Alpha-soluble NSF attachment protein (Napa), Rattus norvegicus

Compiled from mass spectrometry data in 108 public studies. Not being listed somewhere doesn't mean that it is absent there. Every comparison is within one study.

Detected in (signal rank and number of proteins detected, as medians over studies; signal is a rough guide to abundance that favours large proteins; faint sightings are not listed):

* cerebral cortex	#290 of 3900 (1 study)
* trigeminal ganglion	#390 of 4800 (1 study)
* cerebellum molecular layer	#410 of 5100 (1 study)
* hippocampus	#390 of 4200 (10 studies, middle half 350 to 550)
* frontal cortex	#480 of 5800 (2 studies, 480 to 490)
* visual cortex	#280 of 1900 (1 study)
* medial amygdala	#470 of 4500 (1 study)
* neocortex	#400 of 3300 (1 study)
* cerebellar white matter	#500 of 4900 (1 study)
* nucleus accumbens	#600 of 5900 (2 studies, 440 to 760)
* lateral septum	#500 of 3800 (1 study)
* brain	#480 of 3200 (9 studies, middle half 420 to 600)
* prostate	#530 of 3900 (1 study)
* kidney tubules	#660 of 5900 (1 study)
* spinal cord	#690 of 5500 (4 studies, 460 to 1500)
* INS-1E cells	#800 of 6300 (2 studies, 600 to 1000)
* glomerulus	#800 of 6200 (1 study)
* heart primordium	#1000 of 7200 (1 study)
* medial prefrontal cortex	#820 of 4500 (1 study)
* cultured neuronal cells	#990 of 6300 (1 study)
* primitive heart tube	#1100 of 7100 (1 study)
* cochlea	#570 of 2000 (1 study)
* neurointermediate lobe of pituitary	#1200 of 7400 (2 studies, 1000 to 1300)
* astrocytes	#830 of 3700 (1 study)
* INS-1 832/13 cells	#800 of 3200 (1 study)
* thymus	#890 of 3800 (1 study)
* right ventricle	#1100 of 5300 (1 study)
* left ventricle	#1100 of 5400 (1 study)
* cortical neurons	#880 of 3300 (2 studies, 510 to 1300)
* RCS cells	#890 of 3400 (1 study)
* left atrium	#1200 of 5600 (1 study)
* Sertoli cells	#1100 of 4400 (1 study)
* bone marrow mesenchymal stromal cells	#1400 of 7300 (1 study)
* biotube graft	#660 of 1600 (1 study)
* right atrium	#1300 of 5700 (1 study)
* R28 cells	#1100 of 4200 (1 study)
* liver	#980 of 3300 (12 studies, middle half 860 to 1300)
* spermatids	#1100 of 4200 (1 study)
* NR8383 cells	#1000 of 3700 (2 studies, 780 to 1300)
* retina	#470 of 690 (1 study)
* lung	#1300 of 5100 (3 studies, 1200 to 1400)
* kidney	#1100 of 4000 (6 studies, 970 to 1400)
* skeletal muscle	#930 of 2600 (2 studies, 910 to 950)
* oligodendrocyte precursor cells	#1100 of 3400 (1 study)
* heart	#1200 of 4000 (11 studies, middle half 1100 to 1400)
* spinal dorsal horn	#800 of 1700 (1 study)
* heart ventricle	#920 of 2100 (1 study)
* spleen	#1000 of 2600 (1 study)
* cardiomyocytes	#1300 of 4000 (3 studies, 1100 to 1900)
* heart left ventricle	#1200 of 3300 (4 studies, 840 to 1600)
* NR8383 macrophages	#750 of 1300 (1 study)
* testis	#1100 of 3000 (4 studies, 960 to 1400)
* spermatocytes	#1400 of 4300 (1 study)
* PC12 cells	#1300 of 3600 (3 studies, 1200 to 2600)
* blood	#800 of 1400 (1 study)
* INS-1 cells	#1600 of 5000 (1 study)
* muscle	#930 of 1400 (1 study)
* urine	#1100 of 1900 (1 study)
* primary hepatocytes	#1200 of 2200 (1 study)
* atrial cardiomyocytes	#1700 of 4400 (1 study)
* cardiac fibroblasts	#1400 of 2800 (1 study)
* cardiomyocyte-neuron co-culture	#1300 of 2500 (1 study)
* colon	#1200 of 1800 (1 study)
* ovary	#1500 of 2400 (1 study)
* submandibular gland	#2500 of 4700 (1 study)

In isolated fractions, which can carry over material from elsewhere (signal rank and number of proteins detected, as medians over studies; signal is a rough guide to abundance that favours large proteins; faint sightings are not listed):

* prefrontal cortex, synaptosomes	#110 of 1800 (1 study)
* prefrontal cortex, cytosol	#130 of 1200 (2 studies)
* hippocampus, synaptosomes	#190 of 2100 (1 study)
* striatum, membranes	#210 of 2400 (1 study)
* frontal cortex, synaptosomes	#400 of 6700 (1 study)
* INS-1E cells, membranes	#540 of 9300 (1 study)
* hippocampus, synaptoneurosomes	#420 of 3800 (1 study)
* liver, microsomes	#600 of 5400 (1 study)
* prefrontal cortex, non-synaptic mitochondria	#260 of 960 (1 study)
* cardiomyocytes, membranes and myofilaments	#330 of 1500 (1 study)
* cultured neurons, membranes	#470 of 2300 (1 study)
* L6 myoblasts, membranes	#950 of 6200 (1 study)
* INS-1E cells, nucleus	#1300 of 9300 (1 study)
* brain, synaptic vesicles	#870 of 3200 (1 study)

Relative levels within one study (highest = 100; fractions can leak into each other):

* brain 100, kidney 26, skeletal muscle 25, liver 23, down to heart 11
* brain 100, kidney 41, testis 34, liver 34
* fractions of INS-1E cells: membranes 100, nucleus 47, whole 47, cytoplasm 7

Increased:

* membrane-enriched fraction of rat L6 myoblast cell line differentiated into myotubes | 3 days of differentiation vs undifferentiated myoblasts | 1.5× (n=3)
* membrane-enriched fraction of rat L6 myoblast cell line differentiated into myotubes | 7-day myotubes vs undifferentiated myoblasts | 1.6× (n=3)
* rat PC12 cells (total cell lysate) | ATG5 knockout vs wild type | 1.6× (n=3)

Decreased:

* hippocampus of 8.5-month-old male rats | NHE6 knockout vs wild type | 1.4× (n=7)
* liver of male Sprague-Dawley rats | pork protein diet vs casein diet | 2.1× (n=10)

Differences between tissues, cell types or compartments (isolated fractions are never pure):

* Rattus norvegicus | brain vs liver | 2.9× higher (n=3)
* femoral bone tissue of rats | defect callus with scaffold vs contralateral bone, diabetic rats, 21 days | 1.4× lower (n=4)
* Rattus norvegicus INS-1E cells | cytoplasm vs total lysate | 7.8× lower (n=3)
* Rattus norvegicus INS-1E cells | membrane fraction vs total lysate | 1.7× higher (n=3)
* Rattus norvegicus | liver vs brain | 4.6× lower (n=8, technical repeats)
* Rattus norvegicus | lung vs kidney | 1.7× lower (n=4)
* Rattus norvegicus | skeletal muscle vs liver, both fresh frozen | 1.9× lower (n=4)
* Rattus norvegicus | skeletal muscle vs heart | 2.7× higher (n=8, technical repeats)
* Rattus norvegicus | testis vs liver, both fresh frozen | 1.5× lower (n=4)